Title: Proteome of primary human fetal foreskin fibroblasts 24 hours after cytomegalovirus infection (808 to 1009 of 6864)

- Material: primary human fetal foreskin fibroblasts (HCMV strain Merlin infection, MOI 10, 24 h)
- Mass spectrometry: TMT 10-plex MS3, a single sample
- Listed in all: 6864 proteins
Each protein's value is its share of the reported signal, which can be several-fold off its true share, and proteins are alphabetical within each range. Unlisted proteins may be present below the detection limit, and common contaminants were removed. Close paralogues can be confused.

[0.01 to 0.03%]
{"gene": "ABCE1", "accession": "P61221", "matched species": "Homo sapiens"}
{"gene": "ABCF1", "accession": "Q8NE71", "matched species": "Homo sapiens"}
{"gene": "ACBD3", "accession": "Q9H3P7", "matched species": "Homo sapiens"}
{"gene": "ACO1", "accession": "P21399", "matched species": "Homo sapiens"}
{"gene": "AFF4", "accession": "Q9UHB7", "matched species": "Homo sapiens"}
{"gene": "AKAP9", "accession": "Q99996", "matched species": "Homo sapiens"}
{"gene": "ALDH9A1", "accession": "P49189", "matched species": "Homo sapiens"}
{"gene": "ANXA11", "accession": "P50995", "matched species": "Homo sapiens"}
{"gene": "AP3D1", "accession": "O14617", "matched species": "Homo sapiens"}
{"gene": "APP", "accession": "P05067", "matched species": "Homo sapiens"}
{"gene": "AQR", "accession": "O60306", "matched species": "Homo sapiens"}
{"gene": "ARHGAP1", "accession": "Q07960", "matched species": "Homo sapiens"}
{"gene": "ARL8B", "accession": "Q9NVJ2", "matched species": "Homo sapiens"}
{"gene": "ARPC1B", "accession": "O15143", "matched species": "Homo sapiens"}
{"gene": "ASNS", "accession": "P08243", "matched species": "Homo sapiens"}
{"gene": "ATAD1", "accession": "Q8NBU5", "matched species": "Homo sapiens"}
{"gene": "ATP6V1A", "accession": "P38606", "matched species": "Homo sapiens"}
{"gene": "BAZ1A", "accession": "Q9NRL2", "matched species": "Homo sapiens"}
{"gene": "BMS1", "accession": "Q14692", "matched species": "Homo sapiens"}
{"gene": "BRD4", "accession": "O60885", "matched species": "Homo sapiens"}
{"gene": "BYSL", "accession": "Q13895", "matched species": "Homo sapiens"}
{"gene": "CAP1", "accession": "Q01518", "matched species": "Homo sapiens"}
{"gene": "CAPN1", "accession": "P07384", "matched species": "Homo sapiens"}
{"gene": "CAPRIN1", "accession": "Q14444", "matched species": "Homo sapiens"}
{"gene": "CAST", "accession": "P20810", "matched species": "Homo sapiens"}
{"gene": "CCDC47", "accession": "Q96A33", "matched species": "Homo sapiens"}
{"gene": "CDC73", "accession": "Q6P1J9", "matched species": "Homo sapiens"}
{"gene": "CENPF", "accession": "P49454", "matched species": "Homo sapiens"}
{"gene": "CHD1", "accession": "O14646", "matched species": "Homo sapiens"}
{"gene": "CHD2", "accession": "O14647", "matched species": "Homo sapiens"}
{"gene": "CLINT1", "accession": "Q14677", "matched species": "Homo sapiens"}
{"gene": "CLIP1", "accession": "P30622", "matched species": "Homo sapiens"}
{"gene": "CLIP2", "accession": "Q9UDT6", "matched species": "Homo sapiens"}
{"gene": "CNN1", "accession": "P51911", "matched species": "Homo sapiens"}
{"gene": "COPS4", "accession": "Q9BT78", "matched species": "Homo sapiens"}
{"gene": "CPD", "accession": "O75976", "matched species": "Homo sapiens"}
{"gene": "CPOX", "accession": "P36551", "matched species": "Homo sapiens"}
{"gene": "CSNK2A1", "accession": "P68400", "matched species": "Homo sapiens"}
{"gene": "CYP51A1", "accession": "Q16850", "matched species": "Homo sapiens"}
{"gene": "DDX19B", "accession": "Q9UMR2", "matched species": "Homo sapiens"}
{"gene": "DDX27", "accession": "Q96GQ7", "matched species": "Homo sapiens"}
{"gene": "DHX36", "accession": "Q9H2U1", "matched species": "Homo sapiens"}
{"gene": "DKC1", "accession": "O60832", "matched species": "Homo sapiens"}
{"gene": "DLAT", "accession": "P10515", "matched species": "Homo sapiens"}
{"gene": "DNAJA2", "accession": "O60884", "matched species": "Homo sapiens"}
{"gene": "DNAJC1", "accession": "Q96KC8", "matched species": "Homo sapiens"}
{"gene": "DNTTIP2", "accession": "Q5QJE6", "matched species": "Homo sapiens"}
{"gene": "DOCK7", "accession": "Q96N67", "matched species": "Homo sapiens"}
{"gene": "EDC4", "accession": "Q6P2E9", "matched species": "Homo sapiens"}
{"gene": "EIF3E", "accession": "P60228", "matched species": "Homo sapiens"}
{"gene": "EIF3G", "accession": "O75821", "matched species": "Homo sapiens"}
{"gene": "EIF3H", "accession": "O15372", "matched species": "Homo sapiens"}
{"gene": "EIF3J", "accession": "O75822", "matched species": "Homo sapiens"}
{"gene": "EIF4A1", "accession": "P60842", "matched species": "Homo sapiens"}
{"gene": "EIF4G3", "accession": "O43432", "matched species": "Homo sapiens"}
{"gene": "ELAVL1", "accession": "Q15717", "matched species": "Homo sapiens"}
{"gene": "EPHA2", "accession": "P29317", "matched species": "Homo sapiens"}
{"gene": "ETF1", "accession": "P62495", "matched species": "Homo sapiens"}
{"gene": "ETFB", "accession": "P38117", "matched species": "Homo sapiens"}
{"gene": "FADS2", "accession": "O95864", "matched species": "Homo sapiens"}
{"gene": "FEN1", "accession": "P39748", "matched species": "Homo sapiens"}
{"gene": "FKBP4", "accession": "Q02790", "matched species": "Homo sapiens"}
{"gene": "FUCA1", "accession": "P04066", "matched species": "Homo sapiens"}
{"gene": "FUS", "accession": "P35637", "matched species": "Homo sapiens"}
{"gene": "FXR2", "accession": "P51116", "matched species": "Homo sapiens"}
{"gene": "G6PD", "accession": "P11413", "matched species": "Homo sapiens"}
{"gene": "GARS1", "accession": "P41250", "matched species": "Homo sapiens"}
{"gene": "GIGYF2", "accession": "Q6Y7W6", "matched species": "Homo sapiens"}
{"gene": "GLB1", "accession": "P16278", "matched species": "Homo sapiens"}
{"gene": "GLRX3", "accession": "O76003", "matched species": "Homo sapiens"}
{"gene": "GLS", "accession": "O94925", "matched species": "Homo sapiens"}
{"gene": "GNAI2", "accession": "P04899", "matched species": "Homo sapiens"}
{"gene": "GNS", "accession": "P15586", "matched species": "Homo sapiens"}
{"gene": "GOLGA2", "accession": "Q08379", "matched species": "Homo sapiens"}
{"gene": "GOLGA5", "accession": "Q8TBA6", "matched species": "Homo sapiens"}
{"gene": "GPI", "accession": "P06744", "matched species": "Homo sapiens"}
{"gene": "GRPEL1", "accession": "Q9HAV7", "matched species": "Homo sapiens"}
{"gene": "GSPT1", "accession": "P15170", "matched species": "Homo sapiens"}
{"gene": "HDAC2", "accession": "Q92769", "matched species": "Homo sapiens"}
{"gene": "HNRNPF", "accession": "P52597", "matched species": "Homo sapiens"}
{"gene": "IDH3A", "accession": "P50213", "matched species": "Homo sapiens"}
{"gene": "IFIT1", "accession": "P09914", "matched species": "Homo sapiens"}
{"gene": "IFIT3", "accession": "O14879", "matched species": "Homo sapiens"}
{"gene": "ILK", "accession": "Q13418", "matched species": "Homo sapiens"}
{"gene": "KDM2A", "accession": "Q9Y2K7", "matched species": "Homo sapiens"}
{"gene": "KIF2A", "accession": "O00139", "matched species": "Homo sapiens"}
{"gene": "KRR1", "accession": "Q13601", "matched species": "Homo sapiens"}
{"gene": "LAMB2", "accession": "P55268", "matched species": "Homo sapiens"}
{"gene": "LIMS1", "accession": "P48059", "matched species": "Homo sapiens"}
{"gene": "LTA4H", "accession": "P09960", "matched species": "Homo sapiens"}
{"gene": "MAN2A1", "accession": "Q16706", "matched species": "Homo sapiens"}
{"gene": "MESD", "accession": "Q14696", "matched species": "Homo sapiens"}
{"gene": "MFN2", "accession": "O95140", "matched species": "Homo sapiens"}
{"gene": "MRTO4", "accession": "Q9UKD2", "matched species": "Homo sapiens"}
{"gene": "MSH6", "accession": "P52701", "matched species": "Homo sapiens"}
{"gene": "MTHFD2", "accession": "P13995", "matched species": "Homo sapiens"}
{"gene": "MYDGF", "accession": "Q969H8", "matched species": "Homo sapiens"}
{"gene": "MYO9B", "accession": "Q13459", "matched species": "Homo sapiens"}
{"gene": "NCKAP1", "accession": "Q9Y2A7", "matched species": "Homo sapiens"}
{"gene": "NDUFV3", "accession": "P56181", "matched species": "Homo sapiens"}
{"gene": "NIPSNAP2", "accession": "O75323", "matched species": "Homo sapiens"}
{"gene": "NME2", "accession": "P22392", "matched species": "Homo sapiens"}
{"gene": "NOL6", "accession": "Q9H6R4", "matched species": "Homo sapiens"}
{"gene": "NPEPPS", "accession": "P55786", "matched species": "Homo sapiens"}
{"gene": "NSDHL", "accession": "Q15738", "matched species": "Homo sapiens"}
{"gene": "NUFIP2", "accession": "Q7Z417", "matched species": "Homo sapiens"}
{"gene": "OXCT1", "accession": "P55809", "matched species": "Homo sapiens"}
{"gene": "PARK7", "accession": "Q99497", "matched species": "Homo sapiens"}
{"gene": "PBXIP1", "accession": "Q96AQ6", "matched species": "Homo sapiens"}
{"gene": "PCK2", "accession": "Q16822", "matched species": "Homo sapiens"}
{"gene": "PDHB", "accession": "P11177", "matched species": "Homo sapiens"}
{"gene": "PDLIM4", "accession": "P50479", "matched species": "Homo sapiens"}
{"gene": "POFUT1", "accession": "Q9H488", "matched species": "Homo sapiens"}
{"gene": "POFUT2", "accession": "Q9Y2G5", "matched species": "Homo sapiens"}
{"gene": "POGLUT3", "accession": "Q7Z4H8", "matched species": "Homo sapiens"}
{"gene": "PPAN", "accession": "Q9NQ55", "matched species": "Homo sapiens"}
{"gene": "PPP1R18", "accession": "Q6NYC8", "matched species": "Homo sapiens"}
{"gene": "PRDX4", "accession": "Q13162", "matched species": "Homo sapiens"}
{"gene": "PSIP1", "accession": "O75475", "matched species": "Homo sapiens"}
{"gene": "PSMA7", "accession": "O14818", "matched species": "Homo sapiens"}
{"gene": "PSMC6", "accession": "P62333", "matched species": "Homo sapiens"}
{"gene": "PSMD13", "accession": "Q9UNM6", "matched species": "Homo sapiens"}
{"gene": "PSME3", "accession": "P61289", "matched species": "Homo sapiens"}
{"gene": "PTBP1", "accession": "P26599", "matched species": "Homo sapiens"}
{"gene": "PUM1", "accession": "Q14671", "matched species": "Homo sapiens"}
{"gene": "PURA", "accession": "Q00577", "matched species": "Homo sapiens"}
{"gene": "PXDN", "accession": "Q92626", "matched species": "Homo sapiens"}
{"gene": "PYCR2", "accession": "Q96C36", "matched species": "Homo sapiens"}
{"gene": "PYGB", "accession": "P11216", "matched species": "Homo sapiens"}
{"gene": "RAB2B", "accession": "Q8WUD1", "matched species": "Homo sapiens"}
{"gene": "RALY", "accession": "Q9UKM9", "matched species": "Homo sapiens"}
{"gene": "RBM26", "accession": "Q5T8P6", "matched species": "Homo sapiens"}
{"gene": "RBM27", "accession": "Q9P2N5", "matched species": "Homo sapiens"}
{"gene": "RBMX", "accession": "P38159", "matched species": "Homo sapiens"}
{"gene": "RECK", "accession": "O95980", "matched species": "Homo sapiens"}
{"gene": "REXO4", "accession": "Q9GZR2", "matched species": "Homo sapiens"}
{"gene": "RIF1", "accession": "Q5UIP0", "matched species": "Homo sapiens"}
{"gene": "RNMT", "accession": "O43148", "matched species": "Homo sapiens"}
{"gene": "RO60", "accession": "P10155", "matched species": "Homo sapiens"}
{"gene": "ROCK2", "accession": "O75116", "matched species": "Homo sapiens"}
{"gene": "RPL14", "accession": "P50914", "matched species": "Homo sapiens"}
{"gene": "RPL19", "accession": "P84098", "matched species": "Homo sapiens"}
{"gene": "RPL27", "accession": "P61353", "matched species": "Homo sapiens"}
{"gene": "RPL31", "accession": "P62899", "matched species": "Homo sapiens"}
{"gene": "RPL37A", "accession": "P61513", "matched species": "Homo sapiens"}
{"gene": "RPS23", "accession": "P62266", "matched species": "Homo sapiens"}
{"gene": "RSF1", "accession": "Q96T23", "matched species": "Homo sapiens"}
{"gene": "RUVBL1", "accession": "Q9Y265", "matched species": "Homo sapiens"}
{"gene": "SACS", "accession": "Q9NZJ4", "matched species": "Homo sapiens"}
{"gene": "SAFB", "accession": "Q15424", "matched species": "Homo sapiens"}
{"gene": "SDF4", "accession": "Q9BRK5", "matched species": "Homo sapiens"}
{"gene": "SDHA", "accession": "P31040", "matched species": "Homo sapiens"}
{"gene": "SDHB", "accession": "P21912", "matched species": "Homo sapiens"}
{"gene": "SEC16A", "accession": "O15027", "matched species": "Homo sapiens"}
{"gene": "SEC22B", "accession": "O75396", "matched species": "Homo sapiens"}
{"gene": "SEC24B", "accession": "O95487", "matched species": "Homo sapiens"}
{"gene": "SEPTIN7", "accession": "Q16181", "matched species": "Homo sapiens"}
{"gene": "SET", "accession": "Q01105", "matched species": "Homo sapiens"}
{"gene": "SF1", "accession": "Q15637", "matched species": "Homo sapiens"}
{"gene": "SLC25A1", "accession": "P53007", "matched species": "Homo sapiens"}
{"gene": "SMARCC1", "accession": "Q92922", "matched species": "Homo sapiens"}
{"gene": "SMARCD2", "accession": "Q92925", "matched species": "Homo sapiens"}
{"gene": "SMU1", "accession": "Q2TAY7", "matched species": "Homo sapiens"}
{"gene": "SNRPA1", "accession": "P09661", "matched species": "Homo sapiens"}
{"gene": "SNTB2", "accession": "Q13425", "matched species": "Homo sapiens"}
{"gene": "SPATS2L", "accession": "Q9NUQ6", "matched species": "Homo sapiens"}
{"gene": "SPECC1L", "accession": "Q69YQ0", "matched species": "Homo sapiens"}
{"gene": "SPEN", "accession": "Q96T58", "matched species": "Homo sapiens"}
{"gene": "SYMPK", "accession": "Q92797", "matched species": "Homo sapiens"}
{"gene": "TBC1D15", "accession": "Q8TC07", "matched species": "Homo sapiens"}
{"gene": "TFB2M", "accession": "Q9H5Q4", "matched species": "Homo sapiens"}
{"gene": "TFIP11", "accession": "Q9UBB9", "matched species": "Homo sapiens"}
{"gene": "TGFBI", "accession": "Q15582", "matched species": "Homo sapiens"}
{"gene": "THOC2", "accession": "Q8NI27", "matched species": "Homo sapiens"}
{"gene": "THOP1", "accession": "P52888", "matched species": "Homo sapiens"}
{"gene": "THUMPD1", "accession": "Q9NXG2", "matched species": "Homo sapiens"}
{"gene": "TNPO1", "accession": "Q92973", "matched species": "Homo sapiens"}
{"gene": "TOR1AIP1", "accession": "Q5JTV8", "matched species": "Homo sapiens"}
{"gene": "TP53BP1", "accession": "Q12888", "matched species": "Homo sapiens"}
{"gene": "TPT1", "accession": "P13693", "matched species": "Homo sapiens"}
{"gene": "TPX2", "accession": "Q9ULW0", "matched species": "Homo sapiens"}
{"gene": "TRIM25", "accession": "Q14258", "matched species": "Homo sapiens"}
{"gene": "TRIM4", "accession": "Q9C037", "matched species": "Homo sapiens"}
{"gene": "TUBB4B", "accession": "P68371", "matched species": "Homo sapiens"}
{"gene": "TXNDC12", "accession": "O95881", "matched species": "Homo sapiens"}
{"gene": "UFD1", "accession": "Q92890", "matched species": "Homo sapiens"}
{"gene": "UL97", "accession": "Q6SW46", "matched species": "Human cytomegalovirus"}
{"gene": "UQCRFS1", "accession": "P47985", "matched species": "Homo sapiens"}
{"gene": "USO1", "accession": "O60763", "matched species": "Homo sapiens"}
{"gene": "USP9X", "accession": "Q93008", "matched species": "Homo sapiens"}
{"gene": "UTP11", "accession": "Q9Y3A2", "matched species": "Homo sapiens"}
{"gene": "UTP15", "accession": "Q8TED0", "matched species": "Homo sapiens"}
{"gene": "UTP25", "accession": "Q68CQ4", "matched species": "Homo sapiens"}
{"gene": "UTP6", "accession": "Q9NYH9", "matched species": "Homo sapiens"}
{"gene": "VPS45", "accession": "Q9NRW7", "matched species": "Homo sapiens"}
{"gene": "WDR12", "accession": "Q9GZL7", "matched species": "Homo sapiens"}
{"gene": "WDR82", "accession": "Q6UXN9", "matched species": "Homo sapiens"}
{"gene": "YARS1", "accession": "P54577", "matched species": "Homo sapiens"}
{"gene": "YBX3", "accession": "P16989", "matched species": "Homo sapiens"}
{"gene": "YME1L1", "accession": "Q96TA2", "matched species": "Homo sapiens"}
{"gene": "ZFR", "accession": "Q96KR1", "matched species": "Homo sapiens"}
{"gene": "ZNF326", "accession": "Q5BKZ1", "matched species": "Homo sapiens"}